XP_005656654.1, integrin-linked protein kinase isoform X2 in Sus scrofa

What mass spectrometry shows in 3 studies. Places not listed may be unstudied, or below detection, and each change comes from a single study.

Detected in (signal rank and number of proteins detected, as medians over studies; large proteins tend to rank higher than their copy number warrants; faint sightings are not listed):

- muscle satellite cells  no. 470 of 2700 (1 study)
- heart  no. 580 of 1300 (2 studies)
- skeletal muscle  no. 920 of 1800 (2 studies, 890 to 960)
- skeletal muscle (thigh)  no. 980 of 1700 (1 study)

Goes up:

- DMD exon 52 deletion vs wild type, younger than 1 week — skeletal muscle of domestic pigs — 1.6× (n=4)